# Human MIA PaCa-2 pancreatic cancer cells: proteome change from adding the AKT inhibitor MK-2206 to LAT1 inhibition

In this experiment pancreatic cancer cells given the LAT1 inhibitor JPH203 also received MK-2206, an allosteric inhibitor of AKT. They were compared with cells given JPH203 alone. AKT is a kinase downstream of PI3K that supports growth, nutrient uptake and lipid synthesis, and blocking it is expected to undo part of the cells' adaptation to amino acid limitation.

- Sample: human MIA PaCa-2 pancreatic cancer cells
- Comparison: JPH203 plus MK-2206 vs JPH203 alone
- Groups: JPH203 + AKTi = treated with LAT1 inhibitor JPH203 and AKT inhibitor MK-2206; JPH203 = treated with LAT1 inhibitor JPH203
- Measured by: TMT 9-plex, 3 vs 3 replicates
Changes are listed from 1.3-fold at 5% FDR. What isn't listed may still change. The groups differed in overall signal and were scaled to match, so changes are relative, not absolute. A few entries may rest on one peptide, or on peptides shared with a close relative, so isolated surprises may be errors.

Of 6065 proteins tested, 106 were higher and 19 lower in “JPH203 + AKTi” than in “JPH203”.

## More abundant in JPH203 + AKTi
gene_name	fold_change	consistent_replicates
APOD	3.3×	3/3
SYNE1	2.8×	3/3
NBR1	2.8×	3/3
SREBF2	2.8×	3/3
PATJ	2.7×	3/3
SCD	2.7×	3/3
LRP10	2.6×	3/3
SLC16A6	2.5×	3/3
TMEM59	2.5×	3/3
SLC20A1	2.4×	3/3
NDFIP1	2.3×	3/3
APOE	2.3×	3/3
SLC38A2	2.2×	3/3
ITM2B	2.2×	3/3
MT1E	2.1×	3/3
SLC2A12	2.1×	3/3
SERINC3	2.1×	3/3
CAMK2D	2×	3/3
MT2A	2×	3/3
MAP1LC3B	2×	3/3
APLP2	1.9×	3/3
SQSTM1	1.9×	3/3
AREG	1.8×	3/3
LAPTM4A	1.8×	3/3
CRIM1	1.8×	3/3
APP	1.8×	3/3
ATP11A	1.8×	3/3
SERINC1	1.8×	3/3
ATP5MC1	1.8×	3/3
NCOA4	1.8×	3/3
SERINC5	1.7×	3/3
NME2P1	1.7×	3/3
TFE3	1.7×	3/3
CCPG1	1.7×	3/3
WNK2	1.7×	3/3
SPINT2	1.6×	3/3
RAB22A	1.6×	3/3
SH3BP5L	1.6×	3/3
PDCD4	1.6×	3/3
NPDC1	1.6×	3/3
SLC2A3	1.6×	3/3
SDCBP	1.6×	3/3
TAX1BP1	1.6×	3/3
FZD6	1.6×	3/3
LDLR	1.6×	3/3
RNF14	1.5×	3/3
HMOX1	1.5×	3/3
PTTG1IP	1.5×	3/3
SRGN	1.5×	3/3
TTN	1.5×	3/3
IFIT3	1.5×	3/3
TMEM185B	1.5×	3/3
PTMA	1.5×	3/3
VGF	1.5×	3/3
MAGED1	1.5×	3/3
CTSL	1.5×	3/3
TBC1D17	1.5×	3/3
CD63	1.5×	3/3
UGCG	1.5×	3/3
CHMP2B	1.5×	3/3
NECTIN2	1.4×	3/3
SNX16	1.4×	3/3
GRN	1.4×	3/3
SKA2	1.4×	3/3
MT1A	1.4×	3/3
CDC7	1.4×	3/3
MT1M	1.4×	3/3
JAK1	1.4×	3/3
TAF11L2	1.4×	3/3
HMGN4	1.4×	3/3
SEZ6L2	1.4×	3/3
TMSB4X	1.4×	3/3
ADCY7	1.4×	3/3
UAP1L1	1.4×	3/3
WDR11	1.4×	3/3
TSPAN3	1.4×	3/3
WWP2	1.4×	3/3
C3	1.4×	3/3
IDI1	1.4×	3/3
PFKFB2	1.4×	3/3
SNX17	1.4×	3/3
SH3BGRL3	1.4×	3/3
TPMT	1.4×	3/3
SH3BP5	1.4×	3/3
PRNP	1.4×	3/3
PRKAR1A	1.3×	3/3
TUBA1A	1.3×	3/3
GNPDA1	1.3×	3/3
SERPINB8	1.3×	3/3
RNF149	1.3×	3/3
WBP2	1.3×	3/3
CLDN11	1.3×	3/3
GOLGA7	1.3×	3/3
VAMP5	1.3×	3/3
ATP6V1G1	1.3×	3/3
sp_TRFL_HUMAN_	1.3×	3/3
GRK6	1.3×	3/3
TSPAN11	1.3×	3/3
PBXIP1	1.3×	3/3
WASHC2A	1.3×	3/3
S100A4	1.3×	3/3
S100A13	1.3×	3/3
SRGAP1	1.3×	3/3
ANXA6	1.3×	3/3
ZCCHC9	1.3×	3/3
FDFT1	1.3×	3/3

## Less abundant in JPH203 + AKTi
symbol	fold_change	consistent_replicates
CENATAC	2×	3/3
CDCA5	1.6×	3/3
UBE2H	1.5×	3/3
LIMA1	1.4×	3/3
DNMT1	1.4×	3/3
MT-ATP6	1.4×	3/3
HELLS	1.4×	3/3
COA4	1.4×	3/3
ATAD2	1.4×	3/3
FAM111B	1.3×	3/3
SLC7A5	1.3×	3/3
ZNHIT6	1.3×	3/3
MPC2	1.3×	3/3
CLN5	1.3×	3/3
ECE1	1.3×	3/3
RIOX2	1.3×	3/3
PIP5K1A	1.3×	3/3
NSA2	1.3×	3/3
SEC61A1	1.3×	3/3

Proteins of autophagy and cargo recognition rise with the added AKT inhibitor, including LC3B, SQSTM1/p62 and NBR1, together with many membrane and endolysosomal proteins. SREBF2 and stearoyl-CoA desaturase also rise. A rise in LC3B and p62 together can mean either more autophagy or blocked autophagic turnover, so these values alone do not show which.